## Danio rerio gars, Glycyl-tRNA synthetase

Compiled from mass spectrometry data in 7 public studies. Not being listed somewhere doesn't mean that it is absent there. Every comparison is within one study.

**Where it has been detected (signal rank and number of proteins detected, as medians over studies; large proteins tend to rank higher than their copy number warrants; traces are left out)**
embryo  no. 530 of 7700 (1 study)
liver  no. 580 of 5200 (1 study)
atrium  no. 750 of 5300 (1 study)
ventricle  no. 780 of 5000 (1 study)
larval trunk  no. 1100 of 5700 (1 study)
endothelial cells  no. 910 of 2000 (1 study)
larva  no. 760 of 1300 (1 study)
heart  no. 720 of 1200 (1 study)